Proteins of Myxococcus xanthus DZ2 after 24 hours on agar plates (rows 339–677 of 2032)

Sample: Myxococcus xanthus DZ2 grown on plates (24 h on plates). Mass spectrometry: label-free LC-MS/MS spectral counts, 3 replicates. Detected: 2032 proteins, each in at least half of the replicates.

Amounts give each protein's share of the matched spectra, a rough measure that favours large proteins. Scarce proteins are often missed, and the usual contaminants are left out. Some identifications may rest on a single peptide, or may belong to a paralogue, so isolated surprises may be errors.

hypothetical protein (WP_011550654.1): 0.079%; AMP-dependent synthetase (WP_011551639.1): 0.079%; Small ribosomal subunit protein uS10 (rpsJ): 0.079%; malonyl CoA-acyl carrier protein transacylase (WP_011554758.1): 0.079%; Glycerol kinase (glpK): 0.079%; hypothetical protein (WP_011553336.1): 0.079%; hypothetical protein (WP_011554190.1): 0.079%; glycine cleavage system protein T (WP_011556274.1): 0.079%; hypothetical protein (WP_011550289.1): 0.078%; membrane assembly protein AsmA (WP_011550329.1): 0.078%; sugar phosphotransferase (WP_011553701.1): 0.078%; ribosomal biogenesis GTPase (WP_011551185.1): 0.077%; hypothetical protein (WP_011552859.1): 0.077%; hypothetical protein (WP_011552787.1): 0.077%; cold-shock protein (WP_011553608.1): 0.076%; RNA polymerase sigma factor RpoD (rpoD): 0.076%; protein TolB (WP_011555707.1): 0.076%; PrkA protein (WP_011555777.1): 0.076%; glutamyl-tRNA amidotransferase (WP_026114338.1): 0.076%; serine protease (WP_011554054.1): 0.076%; aminotransferase V (WP_011555126.1): 0.075%; short-chain dehydrogenase (WP_011550357.1): 0.074%; type II secretion system protein GspD (WP_011552585.1): 0.074%; hypothetical protein (WP_026114285.1): 0.074%; cyclase (WP_011554452.1): 0.074%; short chain dehydrogenase (WP_011557229.1): 0.074%; 30S ribosomal protein S21 (WP_002614080.1): 0.074%; acetyltransferase (WP_011555903.1): 0.074%; chemotaxis protein MotB (WP_011556956.1): 0.074%; hypothetical protein (WP_011552308.1): 0.074%.
hypothetical protein (WP_011552035.1): 0.073%; glutathione S-transferase (WP_011554043.1): 0.073%; enoyl-CoA hydratase (WP_011557076.1): 0.073%; polyketide synthase (WP_020478654.1): 0.073%; Acetylornithine deacetylase (argE): 0.073%; deoxyhypusine synthase (WP_011551789.1): 0.073%; Phosphoserine aminotransferase (serC): 0.073%; glutamine synthetase (WP_011551033.1): 0.073%; ATP-dependent Clp protease proteolytic subunit (WP_011552098.1): 0.072%; 4-oxalocrotonate decarboxylase-like protein (AAF87924.1): 0.071%; oxidoreductase (WP_011551533.1): 0.071%; exodeoxyribonuclease III (WP_011555149.1): 0.071%; cold-shock protein (WP_011553379.1): 0.071%; DNA starvation/stationary phase protection protein (WP_011551673.1): 0.071%; hypothetical protein (WP_043612288.1): 0.071%; GMP synthetase (WP_011553788.1): 0.071%; superoxide dismutase (WP_011554812.1): 0.071%; endopeptidase (WP_043613075.1): 0.071%; oxidoreductase (WP_011550808.1): 0.071%; Putative lipoprotein MlpA (mlpA): 0.07%; chromosome partitioning protein ParB (WP_020477890.1): 0.07%; antifreeze protein, type I (WP_011555536.1): 0.07%; acyl-CoA dehydrogenase (WP_011553807.1): 0.07%; hypothetical protein (WP_020478535.1): 0.07%; hypothetical protein (WP_011554392.1): 0.07%; hypothetical protein (WP_011552897.1): 0.07%; acetyltransferase (WP_011555802.1): 0.069%; peptidase (WP_011552569.1): 0.069%; hypothetical protein (WP_011552777.1): 0.069%; acetyltransferase (WP_011552442.1): 0.069%.
dienelactone hydrolase (WP_011556806.1): 0.069%; RNA-directed DNA polymerase (WP_011550287.1): 0.069%; Asparagine--tRNA ligase (asnS): 0.069%; peptidase M1 (WP_011555110.1): 0.069%; peptidase (WP_011556055.1): 0.068%; ATP-dependent Clp protease proteolytic subunit 2 (clpP2): 0.068%; transcription termination/antitermination factor NusG (WP_011553122.1): 0.068%; phosphoribosylaminoimidazolesuccinocarboxamide synthase (WP_011552164.1): 0.068%; peptidyl-prolyl cis-trans isomerase (WP_011556774.1): 0.068%; peptidyl-dipeptidase A (WP_011553607.1): 0.068%; cysteine--tRNA ligase (WP_044273592.1): 0.068%; MaoC family dehydratase (WP_002636736.1): 0.068%; hypothetical protein (WP_011555905.1): 0.068%; ribonucleoside-diphosphate reductase (WP_020478702.1): 0.068%; peptidyl-prolyl cis-trans isomerase (WP_011553843.1): 0.068%; dihydrodipicolinate reductase (WP_043612339.1): 0.067%; methylmalonyl-CoA mutase (WP_011552339.1): 0.066%; dihydroorotase (WP_011553541.1): 0.066%; Orotidine 5'-phosphate decarboxylase (pyrF): 0.066%; phosphoenolpyruvate carboxylase (WP_011554566.1): 0.066%; protein phosphatase (WP_020478362.1): 0.066%; alpha/beta hydrolase (WP_011550305.1): 0.066%; hypothetical protein (WP_011552353.1): 0.066%; serine/threonine protein kinase (WP_020479181.1): 0.066%; epimerase (WP_011553536.1): 0.066%; chorismate synthase (WP_011553552.1): 0.065%; Fe-S cluster assembly protein SufD (WP_011551275.1): 0.065%; ethylammeline chlorohydrolase (WP_011555657.1): 0.065%; MBL fold hydrolase (WP_011552561.1): 0.065%; cell filamentation protein Fic (WP_026114207.1): 0.065%.
glycine--tRNA ligase subunit alpha (WP_011553150.1): 0.065%; Phosphatidylserine decarboxylase proenzyme (psd): 0.065%; peptidase M13 (WP_011553473.1): 0.065%; dipeptidase (WP_026114255.1): 0.065%; Thiazole synthase (thiG): 0.065%; hypothetical protein (WP_011554140.1): 0.064%; hypothetical protein (WP_011554850.1): 0.064%; tyrosine--tRNA ligase (WP_011553032.1): 0.064%; PBS lyase (WP_011551514.1): 0.063%; hypothetical protein (WP_011550279.1): 0.063%; BolA family transcriptional regulator (WP_011552107.1): 0.063%; esterase (WP_011554393.1): 0.063%; hypothetical protein (WP_020477788.1): 0.063%; translation initiation factor IF-3, partial (WP_020478289.1): 0.063%; 3-deoxy-8-phosphooctulonate synthase (WP_011551215.1): 0.063%; Large ribosomal subunit protein uL30 (rpmD): 0.063%; peptidase M16 (WP_020478633.1): 0.063%; alkane 1-monooxygenase (WP_011555068.1): 0.063%; hypothetical protein (WP_020478228.1): 0.063%; acetyl-CoA carboxylase, biotin carboxyl carrier protein (WP_011555719.1): 0.062%; cysteine desulfurase (WP_026114025.1): 0.062%; Aspartate carbamoyltransferase catalytic subunit (pyrB): 0.062%; leucine--tRNA ligase (WP_020478485.1): 0.062%; acyltransferase (WP_020478342.1): 0.062%; peptidase S41 (WP_011555759.1): 0.062%; glutathione synthase (WP_011550166.1): 0.062%; GTP-binding protein (WP_011553412.1): 0.062%; 4-hydroxy-tetrahydrodipicolinate reductase (dapB): 0.062%; aspartate kinase (WP_020478161.1): 0.062%; transcription termination factor Rho (WP_026113773.1): 0.062%.
elongation factor P (WP_011555720.1): 0.062%; UDP-N-acetylmuramate:L-alanyl-gamma-D-glutamyl-meso-diaminopimelate ligase (WP_020478549.1): 0.062%; hypothetical protein (WP_011552786.1): 0.062%; 6-phosphogluconolactonase (WP_011551073.1): 0.062%; adenosine deaminase (WP_011553085.1): 0.062%; CoA-binding protein (WP_011552056.1): 0.061%; hypothetical protein (WP_011555366.1): 0.061%; glutamine--fructose-6-phosphate aminotransferase (WP_011550634.1): 0.061%; acyl-CoA dehydrogenase (WP_026114250.1): 0.061%; hypothetical protein (WP_011556948.1): 0.061%; FMN reductase (WP_011556429.1): 0.06%; Ribonuclease PH (rph): 0.06%; Large ribosomal subunit protein uL11 (rplK): 0.06%; DofB protein (WP_011554224.1): 0.06%; hypothetical protein (WP_011554925.1): 0.06%; hypothetical protein (WP_011557319.1): 0.06%; 50S ribosomal protein L29 (WP_026114016.1): 0.06%; xanthine dehydrogenase (WP_011553193.1): 0.06%; peptidase M16 (WP_011552175.1): 0.06%; hypothetical protein (WP_011557118.1): 0.059%; AMP-dependent synthetase (WP_011553015.1): 0.059%; succinyl-CoA--3-ketoacid-CoA transferase (WP_011553802.1): 0.059%; peptidase M16 (WP_044272965.1): 0.059%; gliding motility protein (WP_011554852.1): 0.058%; hypothetical protein (WP_011554187.1): 0.058%; hypothetical protein (WP_011556449.1): 0.058%; molybdenum metabolism regulator (WP_011555800.1): 0.058%; peptidase C69 (WP_011556518.1): 0.058%; pterin-4-alpha-carbinolamine dehydratase (WP_011556698.1): 0.058%; type VI secretion system-associated protein (WP_011554793.1): 0.057%.
hypothetical protein (WP_011550427.1): 0.057%; methionine synthase (WP_020478539.1): 0.057%; hypothetical protein (WP_043662122.1): 0.057%; hypothetical protein (WP_011554633.1): 0.057%; uracil phosphoribosyltransferase (WP_011555046.1): 0.057%; saccharopine dehydrogenase (WP_011554434.1): 0.057%; serine/threonine protein kinase (WP_011554433.1): 0.057%; succinate-semialdehyde dehydrogenase (WP_011550738.1): 0.057%; peptidylprolyl isomerase (WP_011551298.1): 0.057%; histidine kinase (WP_011552740.1): 0.057%; amine oxidase (WP_011552036.1): 0.057%; delta-aminolevulinic acid dehydratase (WP_011554106.1): 0.057%; Uroporphyrinogen decarboxylase (hemE): 0.056%; hypothetical protein (WP_011555875.1): 0.055%; Fis family transcriptional regulator (WP_011555329.1): 0.055%; hypothetical protein (WP_020479038.1): 0.055%; integration host factor (WP_002635502.1): 0.055%; Glycerol-3-phosphate dehydrogenase [NAD(P)+] (gpsA): 0.055%; amidohydrolase (WP_011551007.1): 0.055%; hypothetical protein (WP_011555638.1): 0.055%; Nucleotide-binding protein MXAN_6564 (MXAN_6564): 0.055%; D-3-phosphoglycerate dehydrogenase (WP_011556288.1): 0.055%; hybrid sensor histidine kinase/response regulator (WP_020478839.1): 0.055%; UPF0173 metal-dependent hydrolase MXAN_1394 (MXAN_1394): 0.055%; hypothetical protein (WP_011550270.1): 0.055%; WP_011555647.1: 0.054%; hypothetical protein (WP_011552597.1): 0.054%; acetylornithine aminotransferase (WP_011553070.1): 0.054%; hypothetical protein (WP_011555004.1): 0.054%; 5-(carboxyamino)imidazole ribonucleotide synthase (WP_011552604.1): 0.054%.
LuxR family transcriptional regulator (WP_011556812.1): 0.054%; secretin (WP_011553156.1): 0.054%; hypothetical protein (WP_020478996.1): 0.054%; 2,3,4,5-tetrahydropyridine-2,6-dicarboxylate N-succinyltransferase (WP_026114045.1): 0.054%; hypothetical protein (WP_026113958.1): 0.054%; hypothetical protein (WP_011553235.1): 0.054%; acyl-CoA dehydrogenase (WP_020478009.1): 0.054%; hypothetical protein (WP_011554211.1): 0.054%; cystathionine beta-lyase (WP_011551091.1): 0.054%; terpene synthase metal-binding domain-containing protein (WP_011556189.1): 0.054%; phosphate transport regulator (WP_011552357.1): 0.054%; alcohol dehydrogenase (WP_011557242.1): 0.054%; osmotically inducible protein OsmC (WP_011552807.1): 0.054%; peptidase M1 (WP_011551316.1): 0.053%; amino acid-binding protein (WP_011550877.1): 0.053%; hypothetical protein (WP_011556299.1): 0.052%; hypothetical protein (WP_011556723.1): 0.052%; gliding motility protein (WP_011553064.1): 0.052%; AMIN domain-containing protein (WP_011552775.1): 0.052%; acyl dehydratase (WP_026113990.1): 0.052%; thiol reductase thioredoxin (WP_011556814.1): 0.052%; acyl-CoA dehydrogenase (WP_011554307.1): 0.052%; beta-ketoacyl synthase (WP_011555819.1): 0.052%; Xaa-Pro aminopeptidase (WP_011552110.1): 0.052%; succinyl-diaminopimelate desuccinylase (WP_011556702.1): 0.052%; long-chain-fatty-acid--CoA ligase (WP_026114004.1): 0.052%; 2-nitropropane dioxygenase (WP_011552343.1): 0.052%; hypothetical protein (WP_011555675.1): 0.052%; hypothetical protein (WP_011552091.1): 0.052%; hypothetical protein (WP_011554844.1): 0.052%.
lipoxygenase (WP_011551853.1): 0.052%; cystathionine beta-lyase (WP_011551090.1): 0.052%; 50S ribosomal protein L28 (WP_011552763.1): 0.052%; phosphoglucomutase, alpha-D-glucose phosphate-specific (WP_011554870.1): 0.052%; transporter (WP_011556417.1): 0.051%; transcription termination factor Rho (WP_026113926.1): 0.051%; hypothetical protein (WP_020477724.1): 0.051%; glutathione S-transferase (WP_011556071.1): 0.051%; hypothetical protein (WP_020478919.1): 0.051%; hypothetical protein (WP_011551643.1): 0.051%; threonine ammonia-lyase (WP_011555825.1): 0.051%; hybrid sensor histidine kinase/response regulator (WP_011552754.1): 0.051%; hypothetical protein (WP_011554197.1): 0.051%; membrane protein (WP_026114335.1): 0.051%; peptidase M48 (WP_011555884.1): 0.051%; glycosyl transferase family 1 (WP_020478600.1): 0.051%; short-chain dehydrogenase (WP_011555789.1): 0.051%; acetyltransferase (WP_011553109.1): 0.05%; hypothetical protein (WP_011550947.1): 0.05%; carboxypeptidase (WP_011555937.1): 0.05%; epimerase (WP_011555427.1): 0.05%; type II/IV secretion system protein (WP_011553157.1): 0.05%; polyketide synthase (WP_011552865.1): 0.05%; glutamate dehydrogenase (WP_011555824.1): 0.049%; 2-alkenal reductase (WP_011554055.1): 0.049%; hypothetical protein (WP_043612649.1): 0.049%; TonB-dependent receptor (WP_011555281.1): 0.049%; DNA topoisomerase I (WP_020478602.1): 0.049%; glutathione peroxidase (WP_043612194.1): 0.049%; hypothetical protein (WP_020478456.1): 0.049%.
enoyl-CoA hydratase (WP_011555792.1): 0.049%; carbamoyl phosphate synthase small subunit (WP_011553542.1): 0.049%; protein phosphatase (WP_011555314.1): 0.049%; acyl-CoA dehydrogenase (WP_011553025.1): 0.049%; acetyltransferase (WP_011555272.1): 0.049%; DEAD/DEAH box helicase (WP_011554568.1): 0.049%; aldehyde dehydrogenase (WP_011552401.1): 0.049%; hypothetical protein (WP_011553014.1): 0.049%; hypothetical protein (WP_026114222.1): 0.049%; leucine--tRNA ligase (WP_011554058.1): 0.049%; DNA mismatch repair protein MutT (WP_026114257.1): 0.048%; WP_011555619.1: 0.048%; ClpV1 family T6SS ATPase (WP_011554799.1): 0.048%; dipeptidyl-peptidase (WP_011550991.1): 0.048%; cold-shock protein (WP_011555276.1): 0.047%; Kynurenine 3-monooxygenase (kmo): 0.047%; N-acetyl-gamma-glutamyl-phosphate reductase (WP_011555084.1): 0.047%; maleylacetoacetate isomerase (WP_011556280.1): 0.047%; non-ribosomal peptide synthetase (WP_011554590.1): 0.047%; protein kinase (WP_011551208.1): 0.047%; hypothetical protein (WP_011550587.1): 0.047%; histidine phosphatase (WP_011555303.1): 0.047%; phosphomannomutase (WP_011556430.1): 0.047%; biopolymer transporter TonB (WP_011551565.1): 0.047%; MBL fold metallo-hydrolase (WP_044277776.1): 0.047%; 5-(carboxyamino)imidazole ribonucleotide mutase (WP_011552605.1): 0.047%; rod shape-determining protein (WP_011556714.1): 0.046%; two-component system response regulator (WP_002634367.1): 0.046%; hypothetical protein (WP_011553780.1): 0.046%; penicillin-binding protein activator LpoB (WP_011555637.1): 0.046%.
BMP family ABC transporter substrate-binding protein (WP_011555663.1): 0.046%; hypothetical protein (WP_020478637.1): 0.046%; Large ribosomal subunit protein bL20 (rplT): 0.046%; anthranilate synthase (WP_011556021.1): 0.046%; NAD+ synthetase (WP_011556776.1): 0.046%; D-alanine--D-alanine ligase (WP_020478331.1): 0.046%; hypothetical protein (WP_011554556.1): 0.046%; pyridoxine 5'-phosphate synthase (WP_026113891.1): 0.046%; thioredoxin (WP_020478548.1): 0.046%; Histidine ammonia-lyase (hutH): 0.046%; peptidyl-prolyl cis-trans isomerase (WP_011551296.1): 0.046%; cupin (WP_011556272.1): 0.046%; hypothetical protein (WP_011554292.1): 0.046%; AAV40997.1: 0.046%; 6-phosphofructokinase (WP_020478343.1): 0.046%; hypothetical protein (WP_026114215.1): 0.046%; oxidase (WP_011551787.1): 0.046%; protein kinase (WP_011555648.1): 0.045%; Lon protease 1 (WP_011552101.1): 0.044%; glycosylase (WP_011555485.1): 0.044%; hypothetical protein (WP_011550793.1): 0.044%; hypothetical protein (WP_011551622.1): 0.044%; heavy metal transporter (WP_011553923.1): 0.044%; peptidase M16 (WP_011550915.1): 0.044%; glyoxalase (WP_011556072.1): 0.044%; Methylenetetrahydrofolate--tRNA-(uracil-5-)-methyltransferase TrmFO (trmFO): 0.044%; 1,4-alpha-glucan branching enzyme GlgB (glgB): 0.044%; hypothetical protein (WP_020478032.1): 0.044%; cold-shock protein (WP_011551728.1): 0.044%; Imidazolonepropionase (hutI): 0.044%.
ATP-dependent chaperone ClpB (WP_011555066.1): 0.043%; cell division protein FtsX (WP_011552504.1): 0.043%; arginine N-succinyltransferase (WP_011556385.1): 0.043%; hypothetical protein (WP_011556283.1): 0.043%; histidine kinase (WP_011554632.1): 0.043%; aspartate kinase (WP_011553499.1): 0.043%; 7-cyano-7-deazaguanine synthase (queC): 0.043%; 3-hydroxyacyl-CoA dehydrogenase (WP_011552257.1): 0.043%; DNA mismatch repair protein MutS (WP_011554193.1): 0.043%; Bifunctional protein GlmU (glmU): 0.043%; molecular chaperone DnaK (WP_011552814.1): 0.043%; protein kinase (WP_011554691.1): 0.043%; phosphofructokinase (WP_011552447.1): 0.043%; flagellar motor protein MotA (WP_011551564.1): 0.043%; hypothetical protein (WP_011556452.1): 0.043%; phosphodiesterase (WP_011554306.1): 0.043%; hypothetical protein (WP_044272948.1): 0.043%; hypothetical protein (WP_011552285.1): 0.043%; sphingosine-1-phosphate lyase (WP_011552941.1): 0.043%; hypothetical protein (WP_011555446.1): 0.042%; SAM-dependent methyltransferase (WP_011552372.1): 0.042%; secretin (WP_011555723.1): 0.041%; cyclic nucleotide-binding protein (WP_011552770.1): 0.041%; ribosome silencing factor RsfS (WP_011551359.1): 0.041%; ATP synthase subunit delta (atpH): 0.041%; hypothetical protein (WP_026114319.1): 0.041%; alcohol dehydrogenase (WP_011555583.1): 0.041%; hypothetical protein (WP_011555928.1): 0.041%; TIGR00266 family protein (WP_011550546.1): 0.041%; 7-cyano-7-deazaguanine reductase (WP_026113840.1): 0.041%.
hypothetical protein (WP_011556585.1): 0.041%; hypothetical protein (WP_011552048.1): 0.041%; NADH-quinone oxidoreductase subunit B (nuoB): 0.041%; hypothetical protein (WP_011550459.1): 0.041%; HslU--HslV peptidase proteolytic subunit (WP_011553068.1): 0.041%; hypothetical protein (WP_011552998.1): 0.041%; FAD-binding protein (WP_011554305.1): 0.041%; glutamine amidotransferase (WP_011553837.1): 0.041%; hypothetical protein (WP_011551534.1): 0.04%.